Paraneoplastic antigen-like protein 6A (PNMA6A), Homo sapiens

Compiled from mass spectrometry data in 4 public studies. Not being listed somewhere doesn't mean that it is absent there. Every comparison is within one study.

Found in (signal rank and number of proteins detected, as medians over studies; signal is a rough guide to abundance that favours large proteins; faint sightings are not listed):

- MIA PaCa-2 cells; no. 6000 of 8600 (1 study)

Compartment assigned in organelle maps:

- nucleus/chromatin; U2OS cells

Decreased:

- day 2 vs day 0 of neuronal differentiation — H9 human embryonic stem cells differentiating into induced neurons by NGN2 induction — 1.5x (n=2)
- day 4 vs day 0 of neuronal differentiation — H9 human embryonic stem cells differentiating into induced neurons by NGN2 induction — 1.4x (n=2)
- day 10 vs day 0 of neuronal differentiation — H9 human embryonic stem cells differentiating into induced neurons by NGN2 induction — 1.4x (n=2)
- H1N1 (MOI 5, 48 h) vs mock infection — human iPSC-derived (KOLF2.1J) neurons differentiated for 21 days — 2.1x (n=3)